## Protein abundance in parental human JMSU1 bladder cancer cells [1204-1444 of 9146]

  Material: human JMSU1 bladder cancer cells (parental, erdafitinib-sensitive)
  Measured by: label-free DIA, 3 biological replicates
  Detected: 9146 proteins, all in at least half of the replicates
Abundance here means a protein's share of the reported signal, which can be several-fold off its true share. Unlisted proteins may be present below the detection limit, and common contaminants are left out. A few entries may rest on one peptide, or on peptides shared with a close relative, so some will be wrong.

Prenylcysteine oxidase 1 (PCYOX1): 0.018%; DnaJ homolog subfamily B member 4 (DNAJB4): 0.018%; Bridge-like lipid transfer protein family member 3A (BLTP3A): 0.018%; NADH dehydrogenase [ubiquinone] 1 alpha subcomplex subunit 13 (NDUFA13): 0.018%; Alpha-mannosidase 2 (MAN2A1): 0.018%; Methylglutaconyl-CoA hydratase, mitochondrial (AUH): 0.018%; Twinfilin-1 (TWF1): 0.018%; Acidic leucine-rich nuclear phosphoprotein 32 family member A (ANP32A): 0.018%; 2,4-dienoyl-CoA reductase [(3E)-enoyl-CoA-producing], mitochondrial (DECR1): 0.018%; 26S proteasome regulatory subunit 10B (PSMC6): 0.018%; Neurofibromin (NF1): 0.018%; Nuclear receptor subfamily 2 group C member 2 (NR2C2): 0.018%.
Leucine carboxyl methyltransferase 1 (LCMT1): 0.018%; Breast cancer type 2 susceptibility protein (BRCA2): 0.018%; Histone-binding protein RBBP4 (RBBP4): 0.018%; CTP synthase 1 (CTPS1): 0.018%; Diablo IAP-binding mitochondrial protein (DIABLO): 0.018%; Exosome complex component 10 (EXOSC10): 0.018%; Cytoskeleton-associated protein 4 (CKAP4): 0.018%; Trifunctional purine biosynthetic protein adenosine-3 (GART): 0.018%; DENN domain-containing protein 1A (DENND1A): 0.018%; Rab9 effector protein with kelch motifs (RABEPK): 0.018%; Protein arginine N-methyltransferase 1 (PRMT1): 0.018%; E3 ubiquitin-protein ligase BRE1A (RNF20): 0.018%.
Talin-2 (TLN2): 0.018%; Golgi apparatus protein 1 (GLG1): 0.018%; Splicing factor 3B subunit 1 (SF3B1): 0.018%; mRNA export factor GLE1 (GLE1): 0.018%; Gamma-taxilin (TXLNG): 0.018%; F-box only protein 7 (FBXO7): 0.018%; Signal transducer and activator of transcription 1-alpha/beta (STAT1): 0.018%; Charged multivesicular body protein 6 (CHMP6): 0.018%; Annexin A7 (ANXA7): 0.018%; N(6)-adenosine-methyltransferase non-catalytic subunit METTL14 (METTL14): 0.018%; Nuclear exosome regulator NRDE2 (NRDE2): 0.018%; Programmed cell death 6-interacting protein (PDCD6IP): 0.018%.
Major vault protein (MVP): 0.018%; Protein S100-A16 (S100A16): 0.018%; Squalene synthase (FDFT1): 0.018%; Nucleolar and coiled-body phosphoprotein 1 (NOLC1): 0.018%; Kinectin (KTN1): 0.018%; Replication protein A 14 kDa subunit (RPA3): 0.018%; DNA topoisomerase 3-beta-1 (TOP3B): 0.018%; Protein FAM8A1 (FAM8A1): 0.018%; RNA-binding protein with serine-rich domain 1 (RNPS1): 0.018%; SAP domain-containing ribonucleoprotein (SARNP): 0.018%; E3 ubiquitin-protein ligase UHRF1 (UHRF1): 0.018%; 1-acyl-sn-glycerol-3-phosphate acyltransferase epsilon (AGPAT5): 0.018%.
Sorting nexin-1 (SNX1): 0.018%; Trafficking protein particle complex subunit 10 (TRAPPC10): 0.018%; Protein misato homolog 1 (MSTO1): 0.018%; Mucin-1 (MUC1): 0.018%; Hydroxymethylglutaryl-CoA lyase, mitochondrial (HMGCL): 0.018%; Protein WWC2 (WWC2): 0.018%; RNA cytidine acetyltransferase (NAT10): 0.018%; Glycogen phosphorylase, liver form (PYGL): 0.018%; Lysocardiolipin acyltransferase 1 (LCLAT1): 0.018%; BSD domain-containing protein 1 (BSDC1): 0.018%; GRB10-interacting GYF protein 2 (GIGYF2): 0.018%; Phosphatidylinositol-3-phosphate phosphatase MTMR1 (MTMR1): 0.018%.
Solute carrier family 35 member E1 (SLC35E1): 0.018%; Lupus La protein (SSB): 0.018%; Small ribosomal subunit protein uS12 (RPS23): 0.018%; Neurolysin, mitochondrial (NLN): 0.018%; Inorganic pyrophosphatase 2, mitochondrial (PPA2): 0.018%; E3 ubiquitin/ISG15 ligase TRIM25 (TRIM25): 0.018%; Putative lipid scramblase CLPTM1 (CLPTM1): 0.018%; Leucine-rich PPR motif-containing protein, mitochondrial (LRPPRC): 0.018%; Regulator of microtubule dynamics protein 3 (RMDN3): 0.018%; Bromodomain-containing protein 7 (BRD7): 0.018%; Proteasome subunit beta type-2 (PSMB2): 0.017%; Cyclin-G-associated kinase (GAK): 0.017%.
Large ribosomal subunit protein uL15 (RPL27A): 0.017%; 5'-nucleotidase domain-containing protein 2 (NT5DC2): 0.017%; Rap1 GTPase-GDP dissociation stimulator 1 (RAP1GDS1): 0.017%; Rab GTPase-activating protein 1 (RABGAP1): 0.017%; Protein kinase C delta type (PRKCD): 0.017%; NSFL1 cofactor p47 (NSFL1C): 0.017%; SH3 domain-binding glutamic acid-rich-like protein 3 (SH3BGRL3): 0.017%; THO complex subunit 2 (THOC2): 0.017%; ATP synthase F(0) complex subunit g, mitochondrial (ATP5MG): 0.017%; Dedicator of cytokinesis protein 10 (DOCK10): 0.017%; Methylcrotonoyl-CoA carboxylase beta chain, mitochondrial (MCCC2): 0.017%; BAR/IMD domain-containing adapter protein 2 (BAIAP2): 0.017%.
GTP-binding protein 4 (GTPBP4): 0.017%; Ras-related protein Rab-18 (RAB18): 0.017%; COMM domain-containing protein 4 (COMMD4): 0.017%; Transforming protein RhoA (RHOA): 0.017%; ADP-ribosylation factor-like protein 2 (ARL2): 0.017%; Eukaryotic translation initiation factor 4 gamma 2 (EIF4G2): 0.017%; DNA-directed RNA polymerase I subunit RPA1 (POLR1A): 0.017%; Ubiquitin carboxyl-terminal hydrolase 25 (USP25): 0.017%; IST1 homolog (IST1): 0.017%; Ubiquitin-like modifier-activating enzyme 1 (UBA1): 0.017%; Signal recognition particle subunit SRP54 (SRP54): 0.017%; Aspartyl/asparaginyl beta-hydroxylase (ASPH): 0.017%.
Dolichyl-diphosphooligosaccharide--protein glycosyltransferase subunit STT3A (STT3A): 0.017%; Probable ATP-dependent RNA helicase DDX5 (DDX5): 0.017%; Mitochondrial intermembrane space import and assembly protein 40 (CHCHD4): 0.017%; E3 ubiquitin-protein ligase RBBP6 (RBBP6): 0.017%; Large ribosomal subunit protein uL29 (RPL35): 0.017%; Palmitoyl-protein thioesterase ABHD10, mitochondrial (ABHD10): 0.017%; Hsp70-binding protein 1 (HSPBP1): 0.017%; tRNA (guanine(27)-N(2))-dimethyltransferase (TRMT1L): 0.017%; Arf-GAP with Rho-GAP domain, ANK repeat and PH domain-containing protein 1 (ARAP1): 0.017%; Retinol dehydrogenase 10 (RDH10): 0.017%; Serine/threonine-protein kinase N2 (PKN2): 0.017%; Transferrin receptor protein 1 (TFRC): 0.017%.
Protein cramped-like (CRAMP1): 0.017%; Dynactin subunit 1 (DCTN1): 0.017%; Mitochondrial import receptor subunit TOM34 (TOMM34): 0.017%; Poly(A)-specific ribonuclease PARN (PARN): 0.017%; Mitochondrial Rho GTPase 2 (RHOT2): 0.017%; E3 ubiquitin-protein ligase RNF26 (RNF26): 0.017%; tRNA (32-2'-O)-methyltransferase regulator THADA (THADA): 0.017%; Protein THEM6 (THEM6): 0.017%; SWI/SNF-related matrix-associated actin-dependent regulator of chromatin subfamily A member 5 (SMARCA5): 0.017%; Polycomb protein SUZ12 (SUZ12): 0.017%; Nuclear factor of activated T-cells 5 (NFAT5): 0.017%; COP9 signalosome complex subunit 2 (COPS2): 0.017%.
Glutamine synthetase (GLUL): 0.017%; RNA transcription, translation and transport factor protein (RTRAF): 0.017%; Nuclear receptor corepressor 1 (NCOR1): 0.017%; Annexin A11 (ANXA11): 0.017%; GrpE protein homolog 1, mitochondrial (GRPEL1): 0.017%; Cleavage and polyadenylation specificity factor subunit 3 (CPSF3): 0.017%; Methyltransferase HEMK2 (HEMK2): 0.017%; Negative elongation factor A (NELFA): 0.017%; Transmembrane protein 214 (TMEM214): 0.017%; Dolichyl pyrophosphate Man9GlcNAc2 alpha-1,3-glucosyltransferase (ALG6): 0.017%; DNA replication licensing factor MCM6 (MCM6): 0.017%; GPI-anchor transamidase component PIGT (PIGT): 0.017%.
N-sulphoglucosamine sulphohydrolase (SGSH): 0.017%; Centrosomal protein of 152 kDa (CEP152): 0.017%; mRNA-decapping enzyme 1B (DCP1B): 0.017%; Aspartate aminotransferase, cytoplasmic (GOT1): 0.017%; Disco-interacting protein 2 homolog B (DIP2B): 0.017%; Centromere/kinetochore protein zw10 homolog (ZW10): 0.017%; 26S proteasome regulatory subunit 6B (PSMC4): 0.017%; E1A-binding protein p400 (EP400): 0.017%; Receptor-type tyrosine-protein phosphatase F (PTPRF): 0.017%; Macoilin (MACO1): 0.017%; Bone morphogenetic protein receptor type-1A (BMPR1A): 0.017%; Neurogenic locus notch homolog protein 2 (NOTCH2): 0.017%.
KICSTOR complex protein ITFG2 (ITFG2): 0.017%; Gamma-tubulin complex component 6 (TUBGCP6): 0.017%; Cathepsin B (CTSB): 0.017%; Jupiter microtubule associated homolog 1 (JPT1): 0.017%; Hexokinase-1 (HK1): 0.017%; Transcription termination factor 3, mitochondrial (MTERF3): 0.017%; Monocarboxylate transporter 4 (SLC16A3): 0.017%; Elongation factor Tu, mitochondrial (TUFM): 0.017%; Wolframin (WFS1): 0.017%; Mediator of RNA polymerase II transcription subunit 30 (MED30): 0.017%; Leucine-rich repeat-containing protein 59 (LRRC59): 0.017%; Cyclin-dependent kinase 7 (CDK7): 0.017%.
Nuclear factor related to kappa-B-binding protein (NFRKB): 0.017%; COP9 signalosome complex subunit 7b (COPS7B): 0.017%; Ubiquitin-like protein 4A (UBL4A): 0.017%; NEDD4-like E3 ubiquitin-protein ligase WWP1 (WWP1): 0.017%; DNA (cytosine-5)-methyltransferase 1 (DNMT1): 0.017%; Bifunctional 3'-phosphoadenosine 5'-phosphosulfate synthase 1 (PAPSS1): 0.017%; NADPH--cytochrome P450 reductase (POR): 0.017%; Very-long-chain enoyl-CoA reductase (TECR): 0.017%; Calumenin (CALU): 0.017%; Casein kinase II subunit beta (CSNK2B): 0.017%; Vitamin K epoxide reductase complex subunit 1 (VKORC1): 0.017%; Apoptosis inhibitor 5 (API5): 0.017%.
TATA element modulatory factor (TMF1): 0.017%; C2 domain-containing protein 3 (C2CD3): 0.017%; Acetyl-CoA acetyltransferase, mitochondrial (ACAT1): 0.017%; Acireductone dioxygenase (ADI1): 0.017%; Charged multivesicular body protein 3 (CHMP3): 0.017%; Apolipoprotein E (APOE): 0.017%; Heat shock 70 kDa protein 4L (HSPA4L): 0.017%; Eukaryotic translation initiation factor 5 (EIF5): 0.017%; Condensin complex subunit 1 (NCAPD2): 0.017%; Spindle and kinetochore-associated protein 3 (SKA3): 0.017%; Nuclear pore complex protein Nup160 (NUP160): 0.017%; Tapasin (TAPBP): 0.017%.
Histone deacetylase 1 (HDAC1): 0.017%; Glycerol-3-phosphate acyltransferase 4 (GPAT4): 0.017%; E3 ubiquitin-protein ligase RNF213 (RNF213): 0.017%; Histone deacetylase complex subunit SAP130 (SAP130): 0.017%; Calmodulin-regulated spectrin-associated protein 2 (CAMSAP2): 0.017%; Antigen peptide transporter 2 (TAP2): 0.017%; Neurobeachin-like protein 2 (NBEAL2): 0.017%; Codanin-1 (CDAN1): 0.017%; Ataxin-1-like (ATXN1L): 0.016%; Protein DDI1 homolog 2 (DDI2): 0.016%; Aldo-keto reductase family 1 member B1 (AKR1B1): 0.016%; N-alpha-acetyltransferase 35, NatC auxiliary subunit (NAA35): 0.016%.
C1GALT1-specific chaperone 1 (C1GALT1C1): 0.016%; Histidine--tRNA ligase, cytoplasmic (HARS1): 0.016%; Citron Rho-interacting kinase (CIT): 0.016%; Sentrin-specific protease 6 (SENP6): 0.016%; Protein TANC1 (TANC1): 0.016%; Small ribosomal subunit protein eS27 (RPS27): 0.016%; Survival of motor neuron-related-splicing factor 30 (SMNDC1): 0.016%; AF4/FMR2 family member 4 (AFF4): 0.016%; Serine/arginine-rich splicing factor 6 (SRSF6): 0.016%; UV excision repair protein RAD23 homolog A (RAD23A): 0.016%; Dual specificity mitogen-activated protein kinase kinase 5 (MAP2K5): 0.016%; Cullin-associated NEDD8-dissociated protein 2 (CAND2): 0.016%.
Armadillo repeat-containing protein 10 (ARMC10): 0.016%; Beta-sarcoglycan (SGCB): 0.016%, detected in 2 of 3; Ras-related protein Rap-1b (RAP1B): 0.016%; FACT complex subunit SSRP1 (SSRP1): 0.016%; U1 small nuclear ribonucleoprotein A (SNRPA): 0.016%; Rho GTPase-activating protein 45 (ARHGAP45): 0.016%; Leukocyte receptor cluster member 8 (LENG8): 0.016%; Cleavage and polyadenylation specificity factor subunit 1 (CPSF1): 0.016%; Liprin-alpha-1 (PPFIA1): 0.016%; GDP-L-fucose synthase (GFUS): 0.016%; Calcium homeostasis endoplasmic reticulum protein (CHERP): 0.016%; KIF-binding protein (KIFBP): 0.016%.
Guanine nucleotide-binding protein G(i) subunit alpha-2 (GNAI2): 0.016%; Protein lin-9 homolog (LIN9): 0.016%; Large ribosomal subunit protein eL14 (RPL14): 0.016%; ADP-ribosylation factor-like protein 6 (ARL6): 0.016%; 5'-3' exoribonuclease 2 (XRN2): 0.016%; RNA-binding protein 8A (RBM8A): 0.016%; Aldehyde dehydrogenase family 16 member A1 (ALDH16A1): 0.016%; S-methyl-5'-thioadenosine phosphorylase (MTAP): 0.016%; SWI/SNF-related matrix-associated actin-dependent regulator of chromatin subfamily A member 4 (SMARCA4): 0.016%; Trafficking protein particle complex subunit 4 (TRAPPC4): 0.016%; C-terminal-binding protein 1 (CTBP1): 0.016%; Acetyl-CoA carboxylase 1 (ACACA): 0.016%.
Perilipin-3 (PLIN3): 0.016%; Serine/threonine-protein kinase 3 (STK3): 0.016%; Proteasome subunit beta type-6 (PSMB6): 0.016%; Folylpolyglutamate synthase, mitochondrial (FPGS): 0.016%; Actin filament-associated protein 1 (AFAP1): 0.016%; SEC14 domain and spectrin repeat-containing protein 1 (SESTD1): 0.016%; Urokinase-type plasminogen activator (PLAU): 0.016%; Exostosin-2 (EXT2): 0.016%; Mitochondrial proton/calcium exchanger protein (LETM1): 0.016%; Importin subunit alpha-7 (KPNA6): 0.016%; Ephrin type-A receptor 2 (EPHA2): 0.016%; Proteasome subunit alpha type-7 (PSMA7): 0.016%.
Protein SCO2 homolog, mitochondrial (SCO2): 0.016%.